ZEAMMB73_Zm00001d023376 (Aluminum-induced protein homolog1) in Zea mays

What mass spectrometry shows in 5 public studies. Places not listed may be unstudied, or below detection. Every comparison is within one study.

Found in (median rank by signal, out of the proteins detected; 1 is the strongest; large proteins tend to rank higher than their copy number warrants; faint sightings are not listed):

• root (Zea mays with Herbaspirillum seropedicae): no. 490 of 1000 (1 study)
• root: no. 1000 of 3700 (2 studies, 830 to 1200)
• leaf: no. 780 of 1700 (1 study)

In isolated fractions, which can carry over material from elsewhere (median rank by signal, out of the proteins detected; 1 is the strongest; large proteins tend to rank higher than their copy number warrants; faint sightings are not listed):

• leaf, depleted of abundant proteins: no. 600 of 2100 (1 study)

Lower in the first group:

• drought (10 days) vs well-watered, in inbred B73 — RuBisCO-depleted leaf extracts of maize inbred B73 — 2.3× (n=3)